Mus musculus Ppp6c, Serine/threonine-protein phosphatase 6 catalytic subunit (entries 1 to 163 of 326)

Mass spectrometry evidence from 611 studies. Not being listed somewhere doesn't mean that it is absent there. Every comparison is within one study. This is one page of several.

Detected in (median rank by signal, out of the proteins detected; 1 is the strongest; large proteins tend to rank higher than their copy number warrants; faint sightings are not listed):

- spinal cord stem cell cultures  no. 340 of 4900 (1 study)
- reticulocytes  no. 520 of 2000 (1 study)
- T cells  no. 920 of 6100 (3 studies, 610 to 1600)
- natural killer cells  no. 820 of 4600 (1 study)
- cultured microglia  no. 1100 of 7000 (1 study)
- bone marrow neutrophils  no. 880 of 4000 (3 studies, 160 to 1600)
- CD4+ T cells  no. 1100 of 6100 (9 studies, middle half 970 to 1300)
- lung neutrophils  no. 900 of 4000 (2 studies, 680 to 1100)
- activated splenocytes  no. 1000 of 5000 (1 study)
- ML-1 cells  no. 1200 of 7000 (1 study)
- leukemia stem cells  no. 1200 of 6100 (2 studies, 1000 to 1300)
- spinal cord neural stem cells  no. 1100 of 5400 (1 study)
- primary neurons  no. 1500 of 9200 (1 study)
- blood progenitor cells  no. 1400 of 8300 (1 study)
- Neuro-2a cells  no. 1300 of 6900 (3 studies, 1200 to 2800)
- hematopoietic progenitor cells  no. 1300 of 6600 (1 study)
- marginal zone B cells  no. 1100 of 4900 (1 study)
- gastrocnemius muscle  no. 1000 of 4300 (2 studies, 950 to 1100)
- splenic marginal zone B cells  no. 1100 of 4900 (1 study)
- synovial fluid cells  no. 880 of 3100 (1 study)
- spleen T cells  no. 910 of 3300 (1 study)
- bone marrow pro/pre-B cells  no. 1000 of 4200 (1 study)
- naive CD4+ T cells  no. 1000 of 3800 (3 studies, 850 to 1000)
- quadriceps muscle  no. 1000 of 4000 (3 studies, 740 to 2200)
- liver sinusoidal endothelial cells  no. 1300 of 6500 (1 study)
- activated CD4+ T cells  no. 1100 of 4600 (2 studies, 1000 to 1200)
- somites  no. 1500 of 7500 (1 study)
- CD8+ T cells  no. 1400 of 6500 (15 studies, middle half 1200 to 1600)
- activated B cells  no. 1500 of 7800 (2 studies, 1300 to 1700)
- nucleus pulposus  no. 1100 of 4300 (1 study)
- preosteoclasts  no. 1300 of 5600 (1 study)
- retinal progenitor cells  no. 1200 of 4700 (1 study)
- AML cells  no. 1300 of 5600 (1 study)
- late 1-cell embryo  no. 1300 of 5200 (2 studies, 1100 to 1500)
- kidney glomerulus  no. 1600 of 8800 (1 study)
- late 2-cell embryo  no. 1300 of 5200 (2 studies, 1100 to 1400)
- IMG microglial cells  no. 1600 of 7700 (2 studies, 1400 to 1700)
- spermatocytes  no. 1500 of 7000 (1 study)
- anterior presomitic mesoderm  no. 1500 of 7500 (1 study)
- MII oocytes  no. 1300 of 5200 (2 studies, 1000 to 1600)
- B16 cells  no. 1400 of 5600 (1 study)
- lymph node T cells  no. 1500 of 7000 (1 study)
- posterior presomitic mesoderm  no. 1600 of 7400 (1 study)
- head  no. 1400 of 5800 (1 study)
- γδT17 cells  no. 1400 of 6100 (1 study)
- morula  no. 1200 of 4300 (2 studies)
- blood basophils  no. 1100 of 3700 (1 study)
- cancer-associated fibroblasts  no. 1400 of 5500 (1 study)
- kidney tubules  no. 1400 of 6100 (2 studies, 1300 to 1600)
- C2C12 cells  no. 1500 of 6100 (2 studies, 1400 to 1500)
- bone marrow monocytes  no. 1200 of 4100 (1 study)
- spinal cord macrophages  no. 1700 of 8400 (1 study)
- cortical cultures (Mus musculus with Human alphaherpesvirus 1)  no. 1200 of 4100 (1 study)
- spleen  no. 1500 of 6600 (11 studies, middle half 1300 to 2100)
- mini-oocytes  no. 1500 of 6000 (1 study)
- Th2 cells  no. 1600 of 7200 (2 studies, 1400 to 1800)
- bone marrow  no. 1300 of 4400 (4 studies, 1100 to 1900)
- small cell lung cancer cells  no. 1500 of 5700 (1 study)
- cytotoxic T cells  no. 1600 of 6600 (5 studies, 1000 to 1700)
- peritoneal macrophages  no. 1600 of 6800 (1 study)
- bone marrow inflammatory monocytes  no. 1600 of 6700 (1 study)
- thymus  no. 1700 of 7800 (3 studies, 680 to 2900)
- T-cell blasts  no. 1300 of 4100 (1 study)
- testis  no. 1500 of 5500 (8 studies, middle half 1200 to 1800)
- bone marrow-derived dendritic cells  no. 1100 of 2900 (2 studies, 650 to 1500)
- cortical thymic epithelial cells  no. 1100 of 2900 (1 study)
- muscle satellite cells  no. 1100 of 2700 (1 study)
- pancreatic islets  no. 1700 of 7200 (4 studies, 1100 to 2500)
- small intestine  no. 1700 of 6900 (1 study)
- hippocampal graft (Homo sapiens with Mus musculus)  no. 1800 of 7600 (1 study)
- B cells  no. 1600 of 6000 (3 studies, 1200 to 1800)
- round spermatids  no. 1600 of 6100 (2 studies, 1600 to 1700)
- B16-F10 cells  no. 1800 of 7400 (1 study)
- pancreatic cancer organoids  no. 1500 of 5100 (1 study)
- peritoneal mast cells  no. 1400 of 4700 (1 study)
- mIMCD-3 cells  no. 1500 of 5100 (2 studies)
- gastruloids  no. 1500 of 5000 (1 study)
- splenic red pulp macrophages  no. 1700 of 6400 (1 study)
- thalamus  no. 2000 of 8800 (1 study)
- MPC3 cells  no. 1100 of 2500 (1 study)
- monocytic MDSCs  no. 940 of 1900 (1 study)
- Ba/F3 cells  no. 1500 of 4900 (3 studies, 1200 to 2200)
- CT26 cells  no. 1000 of 2100 (1 study)
- lung fibroblasts  no. 1900 of 7100 (1 study)
- subcutaneous adipose tissue  no. 1800 of 6200 (2 studies, 1200 to 2300)
- neural retina  no. 1800 of 6200 (2 studies, 1700 to 1900)
- calvaria  no. 1500 of 4600 (1 study)
- cortical cultures  no. 1500 of 4200 (1 study)
- N9 microglia  no. 1800 of 6300 (1 study)
- 8-cell embryo  no. 1400 of 3900 (2 studies, 1200 to 1600)
- oocytes  no. 1400 of 3700 (3 studies, 840 to 2300)
- alveolar type 2 cells  no. 1400 of 3700 (1 study)
- mast cells  no. 1900 of 6600 (1 study)
- preCFU-E bone marrow progenitors  no. 1500 of 4400 (1 study)
- primary myoblasts  no. 1800 of 6000 (1 study)
- astrocytes  no. 1900 of 6800 (2 studies, 1500 to 2400)
- pluripotent stem cells  no. 2000 of 7000 (1 study)
- sperm  no. 1500 of 4200 (3 studies, 1500 to 1700)
- prefrontal cortex  no. 1800 of 5600 (4 studies, 1400 to 2300)
- induced regulatory T cells  no. 1400 of 3800 (1 study)
- nucleus accumbens  no. 1700 of 5400 (1 study)
- blood myeloid cells  no. 1800 of 6000 (1 study)
- bone marrow-derived macrophages  no. 1800 of 5600 (10 studies, middle half 1400 to 2200)
- NSC-34 cells  no. 1900 of 6300 (1 study)
- MH22a cells  no. 1900 of 6300 (1 study)
- NCU10K cells  no. 1400 of 3600 (1 study)
- LLC cells  no. 1800 of 5500 (1 study)
- embryonic fibroblasts  no. 1900 of 6400 (21 studies, middle half 1600 to 2300)
- activated T cells  no. 1200 of 2300 (1 study)
- spleen B cells  no. 1900 of 5900 (2 studies, 1800 to 1900)
- neural progenitor cells  no. 1700 of 4600 (2 studies, 1400 to 1900)
- Pfa1 cells  no. 1600 of 4100 (1 study)
- splenic CD4+ T cells  no. 1000 of 1700 (1 study)
- naive CD8+ T cells  no. 1700 of 4700 (2 studies, 1100 to 2200)
- thoracic aorta  no. 2200 of 7900 (1 study)
- ovary  no. 2100 of 6900 (2 studies, 1700 to 2500)
- microglia  no. 1900 of 5600 (10 studies, middle half 1500 to 2200)
- cortical neurons  no. 1800 of 5500 (7 studies, 1100 to 2500)
- peripheral nerve  no. 1400 of 2900 (1 study)
- immortalized bone marrow-derived macrophages  no. 1700 of 4800 (4 studies, 1600 to 2300)
- cerebral cortex  no. 1700 of 4800 (14 studies, middle half 1500 to 1900)
- NIH-3T3 cells  no. 1700 of 4900 (5 studies, 1200 to 2300)
- visceral adipose tissue  no. 2000 of 6400 (2 studies, 1300 to 2700)
- heart left ventricle  no. 1600 of 4200 (5 studies, 1400 to 2700)
- hippocampal neurons  no. 2200 of 7300 (2 studies, 1800 to 2500)
- GT1-7 cells  no. 1500 of 3700 (1 study)
- C2C12 myotubes  no. 1500 of 3700 (2 studies, 1300 to 1800)
- embryo  no. 1900 of 5400 (2 studies, 1700 to 2000)
- cortex  no. 1600 of 4200 (3 studies, 1600 to 1800)
- Th17 cells  no. 1700 of 4600 (2 studies, 1400 to 2000)
- intestine  no. 2000 of 6000 (4 studies, 580 to 3800)
- oocytes and preimplantation embryos  no. 1300 of 2600 (1 study)
- bone marrow-derived macrophages (Mus musculus with Mycobacterium avium)  no. 1200 of 2100 (1 study)
- cortical astrocytes  no. 2100 of 6500 (1 study)
- lung tumor  no. 1800 of 5000 (2 studies, 1800 to 1900)
- MutuDC cells  no. 2100 of 6400 (1 study)
- peritoneal exudate cells  no. 1800 of 4700 (1 study)
- brain  no. 1900 of 5600 (37 studies, middle half 1700 to 2300)
- BV-2 cells  no. 2100 of 6200 (3 studies, 1600 to 3300)
- embryo head  no. 2300 of 7400 (1 study)
- liver endothelial cells  no. 1700 of 4100 (1 study)
- hippocampus  no. 1800 of 4500 (36 studies, middle half 1500 to 2200)
- tenocytes  no. 2100 of 6200 (1 study)
- metaphase II oocytes  no. 1100 of 1600 (1 study)
- lung adenocarcinoma cells  no. 2000 of 5500 (1 study)
- Hoxb8-FL cells  no. 1400 of 2600 (1 study)
- iKras PDAC cells  no. 1900 of 5100 (1 study)
- spermatogonia  no. 2100 of 5900 (2 studies, 1900 to 2300)
- AML12 cells  no. 1700 of 4100 (3 studies, 1600 to 3200)
- diaphragm  no. 2100 of 6100 (1 study)
- large intestine  no. 2300 of 7300 (1 study)
- lung  no. 2000 of 5700 (18 studies, middle half 1500 to 2300)
- Paneth cells  no. 1800 of 4600 (1 study)
- preMegE bone marrow progenitors  no. 1800 of 4200 (1 study)
- skin fibroblasts  no. 2000 of 5400 (1 study)
- embryonic cerebral cortex  no. 2100 of 6200 (2 studies, 1100 to 3100)
- alveolar macrophages  no. 1700 of 4000 (1 study)
- CGR8 cells  no. 2100 of 6000 (1 study)
- cecum  no. 1800 of 4200 (1 study)
- adipose tissue  no. 2200 of 6500 (1 study)
- reprogrammed hepatocytes  no. 1700 of 3800 (1 study)
- retina  no. 1900 of 4800 (7 studies, 1400 to 2600)
- BMA3.1A7 cells  no. 2000 of 5500 (1 study)